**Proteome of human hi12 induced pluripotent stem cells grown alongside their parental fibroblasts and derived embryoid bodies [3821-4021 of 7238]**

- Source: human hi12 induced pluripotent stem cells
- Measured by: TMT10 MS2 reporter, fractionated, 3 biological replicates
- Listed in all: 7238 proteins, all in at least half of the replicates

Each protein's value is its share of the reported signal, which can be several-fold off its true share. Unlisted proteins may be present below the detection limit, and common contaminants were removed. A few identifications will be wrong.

- SOX11 [P35716]	59 ppm
- SHANK2 [Q9UPX8]	59 ppm
- KCTD9 [Q7L273]	59 ppm
- SCARB2 [Q14108]	59 ppm
- ARHGEF12 [Q9NZN5]	59 ppm
- INTS11 [Q5TA45]	59 ppm
- NDUFA5 [Q16718]	59 ppm
- SMTN [P53814]	59 ppm
- ANKRD28 [O15084]	59 ppm
- ZZZ3 [Q8IYH5]	59 ppm
- SORBS2 [O94875]	59 ppm
- GBA1 [P04062]	59 ppm
- SAMM50 [Q9Y512]	59 ppm
- MANBA [O00462]	59 ppm
- WARS2 [Q9UGM6]	59 ppm
- CELF2 [O95319]	59 ppm
- C17orf75 [Q9HAS0]	59 ppm
- NSMCE3 [Q96MG7]	59 ppm
- ELL [P55199]	59 ppm
- KDSR [Q06136]	59 ppm
- PM20D2 [Q8IYS1]	59 ppm
- PAN3 [Q58A45]	59 ppm
- TOP3A [Q13472]	59 ppm
- FN3K [Q9H479]	59 ppm
- NDUFA8 [P51970]	59 ppm
- APC [P25054]	59 ppm
- LRRC41 [Q15345]	59 ppm
- SUPV3L1 [Q8IYB8]	59 ppm
- TOMM5 [Q8N4H5]	59 ppm
- SKA1 [Q96BD8]	59 ppm
- POP7 [O75817]	59 ppm
- ARPC5L [Q9BPX5]	59 ppm
- CYB5R3 [P00387]	59 ppm
- MRPL15 [Q9P015]	59 ppm
- RNF5 [Q99942]	59 ppm
- OTUD4 [Q01804]	59 ppm
- STAM2 [O75886]	59 ppm
- GFER [P55789]	59 ppm
- PAK4 [O96013]	59 ppm
- TRIM32 [Q13049]	59 ppm
- PPP4R1 [Q8TF05]	59 ppm
- KCTD15 [Q96SI1]	59 ppm
- PTP4A2 [Q12974]	59 ppm
- NCOR1 [O75376]	59 ppm
- CUTA [O60888]	59 ppm
- HDGFL3 [Q9Y3E1]	58 ppm
- ZNF483 [Q8TF39]	58 ppm
- HS1BP3 [Q53T59]	58 ppm
- SMYD5 [Q6GMV2]	58 ppm
- ECD [O95905]	58 ppm
- ZFYVE1 [Q9HBF4]	58 ppm
- NDUFA13 [Q9P0J0]	58 ppm
- PANK4 [Q9NVE7]	58 ppm
- GNB4 [Q9HAV0]	58 ppm
- SLC25A15 [Q9Y619]	58 ppm
- MBD4 [O95243]	58 ppm
- NDUFS8 [O00217]	58 ppm
- PRAG1 [Q86YV5]	58 ppm
- GMIP [Q9P107]	58 ppm
- GPC1 [P35052]	58 ppm
- BRWD1 [Q9NSI6]	58 ppm
- LCLAT1 [Q6UWP7]	58 ppm
- THAP4 [Q8WY91]	58 ppm
- SLC7A8 [Q9UHI5]	58 ppm
- NCK2 [O43639]	58 ppm
- CDK2AP1/CDK2AP2 [O14519]	58 ppm
- DPYSL4 [O14531]	58 ppm
- ABCB7 [O75027]	58 ppm
- MACO1 [Q8N5G2]	58 ppm
- NDC1 [Q9BTX1]	57 ppm
- TRABD [Q9H4I3]	57 ppm
- NMRAL1 [Q9HBL8]	57 ppm
- RASA2 [Q15283]	57 ppm
- HPS3 [Q969F9]	57 ppm
- METTL26 [Q96S19]	57 ppm
- RAB5B [P61020]	57 ppm
- ZBTB1 [Q9Y2K1]	57 ppm
- ITCH [Q96J02]	57 ppm
- PDCL [Q13371]	57 ppm
- BRD1 [O95696]	57 ppm
- SSBP3 [Q9BWW4]	57 ppm
- TRNT1 [Q96Q11]	57 ppm
- ODR4 [Q5SWX8]	57 ppm
- DGKA [P23743]	57 ppm
- ATP5MK [Q96IX5]	57 ppm
- ARL8A [Q96BM9]	57 ppm
- ADGRA2 [Q96PE1]	57 ppm
- TOMM20 [Q15388]	57 ppm
- GGA1 [Q9UJY5]	57 ppm
- TMSB4X [P62328]	57 ppm
- ESPL1 [Q14674]	57 ppm
- ID1 [P41134]	57 ppm
- ZNF770 [Q6IQ21]	57 ppm
- RASA1 [P20936]	57 ppm
- VRTN [Q9H8Y1]	57 ppm
- PYGM [P11217]	56 ppm
- LMO4 [P61968]	56 ppm
- CDK5RAP1 [Q96SZ6]	56 ppm
- CYB5R2 [Q6BCY4]	56 ppm
- MTCH1 [Q9NZJ7]	56 ppm
- PDLIM4 [P50479]	56 ppm
- MRPL28 [Q13084]	56 ppm
- ATP6AP2 [O75787]	56 ppm
- GNG12 [Q9UBI6]	56 ppm
- CEP350 [Q5VT06]	56 ppm
- PALD1 [Q9ULE6]	56 ppm
- DCTD [P32321]	56 ppm
- BLM [P54132]	56 ppm
- SQSTM1 [Q13501]	56 ppm
- PCBD1 [P61457]	56 ppm
- SPCS3 [P61009]	56 ppm
- DYM [Q7RTS9]	56 ppm
- UVRAG [Q9P2Y5]	56 ppm
- COX6B1 [P14854]	56 ppm
- TIMM9 [Q9Y5J7]	56 ppm
- FRYL [O94915]	56 ppm
- SLC29A1 [Q99808]	56 ppm
- CGAS [Q8N884]	56 ppm
- CTSZ [Q9UBR2]	56 ppm
- TRAPPC9 [Q96Q05]	56 ppm
- ZNF423 [Q2M1K9]	56 ppm
- TRAPPC13 [A5PLN9]	56 ppm
- AUP1 [Q9Y679]	56 ppm
- MRPL16 [Q9NX20]	56 ppm
- UBQLN1 [Q9UMX0]	56 ppm
- RRP7A/RRP7BP [Q9Y3A4]	56 ppm
- CHID1 [Q9BWS9]	56 ppm
- RHOT2 [Q8IXI1]	56 ppm
- MAP3K20 [Q9NYL2]	55 ppm
- FHL3 [Q13643]	55 ppm
- DOCK1 [Q14185]	55 ppm
- CYB5A [P00167]	55 ppm
- AKT2 [P31751]	55 ppm
- GSTK1 [Q9Y2Q3]	55 ppm
- LIMCH1 [Q9UPQ0]	55 ppm
- EEF1A2 [Q05639]	55 ppm
- PTPRK [Q15262]	55 ppm
- PPP6R2 [O75170]	55 ppm
- UBE2R2 [Q712K3]	55 ppm
- MRPS21 [P82921]	55 ppm
- HLA-A [P04439]	55 ppm
- KRT20 [P35900]	55 ppm
- OSBPL3 [Q9H4L5]	55 ppm
- SH3GLB1 [Q9Y371]	55 ppm
- CD47 [Q08722]	55 ppm
- GYS1 [P13807]	55 ppm
- CTU1 [Q7Z7A3]	55 ppm
- GSTM2 [P28161]	55 ppm
- PCLAF [Q15004]	55 ppm
- ZNHIT3 [Q15649]	55 ppm
- SGO2 [Q562F6]	55 ppm
- LAMP1 [P11279]	55 ppm
- USP19 [E7ESU0]	55 ppm
- EIF3K [Q9UBQ5]	55 ppm
- SIPA1L3 [O60292]	55 ppm
- H3-3A [P84243]	55 ppm
- MAPK9 [P45984]	55 ppm
- ABHD17B [Q5VST6]	55 ppm
- DHX40 [Q8IX18]	55 ppm
- PRPF39 [Q86UA1]	55 ppm
- MPG [P29372]	55 ppm
- RPL36AL [Q969Q0]	55 ppm
- MTIF2 [P46199]	55 ppm
- GLE1 [Q53GS7]	55 ppm
- PLXNB1 [O43157]	55 ppm
- POLD2 [P49005]	54 ppm
- JAK1 [P23458]	54 ppm
- GTPBP10 [A4D1E9]	54 ppm
- OSTF1 [Q92882]	54 ppm
- PTGIS [Q16647]	54 ppm
- E2F4 [Q16254]	54 ppm
- CKS2 [P33552]	54 ppm
- SNX7 [Q9UNH6]	54 ppm
- PHLPP1 [O60346]	54 ppm
- UBE2G2 [P60604]	54 ppm
- IMP4 [Q96G21]	54 ppm
- SYNGR2 [O43760]	54 ppm
- TSPAN6 [O43657]	54 ppm
- C2CD4C [Q8TF44]	54 ppm
- RNF114 [Q9Y508]	54 ppm
- GBE1 [Q04446]	54 ppm
- TAB1 [Q15750]	54 ppm
- PVR [P15151]	54 ppm
- SMG9 [Q9H0W8]	54 ppm
- ELP4 [Q96EB1]	54 ppm
- ISCA2 [Q86U28]	54 ppm
- PUS7L [Q9H0K6]	54 ppm
- TRPT1 [Q86TN4]	54 ppm
- LARP7 [Q4G0J3]	54 ppm
- ACOT1/ACOT2 [Q86TX2]	54 ppm
- ITGA5 [P08648]	54 ppm
- PHF8 [Q9UPP1]	54 ppm
- GTPBP6 [O43824]	54 ppm
- NISCH [Q9Y2I1]	54 ppm
- KLF16 [Q9BXK1]	54 ppm
- RASAL2 [Q9UJF2]	54 ppm
- NECAP1 [Q8NC96]	54 ppm
- MRPS30 [Q9NP92]	54 ppm
- GREB1 [Q4ZG55]	54 ppm
- M0QYT0 – RRM domain-containing protein	54 ppm
- CCDC22 [O60826]	54 ppm